# Hsd17b6 (17-beta-hydroxysteroid dehydrogenase type 6), Rattus norvegicus

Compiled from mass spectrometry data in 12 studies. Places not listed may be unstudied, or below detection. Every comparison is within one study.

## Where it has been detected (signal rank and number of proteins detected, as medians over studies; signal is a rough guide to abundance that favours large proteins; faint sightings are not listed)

* primary hepatocytes [rank 700 of 2200 (1 study)]
* liver [rank 840 of 2800 (11 studies, middle half 510 to 1100)]
* muscle [rank 890 of 1400 (1 study)]

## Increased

* ZSF1 obese HFpEF vs WKY control [liver of rats]: 2.3-fold (n=5)

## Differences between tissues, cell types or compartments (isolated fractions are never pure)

* brain vs liver [Rattus norvegicus]: quantified only in liver (n=3)
* kidney vs liver [Rattus norvegicus]: quantified only in liver (n=3)
* liver vs brain [Rattus norvegicus]: quantified only in liver (n=8, technical repeats)
* skeletal muscle vs liver, both fresh frozen [Rattus norvegicus]: 3.4-fold lower (n=4)
* testis vs liver, both fresh frozen [Rattus norvegicus]: quantified only in liver frozen (n=4)
* testis vs liver [Rattus norvegicus]: quantified only in liver (n=3)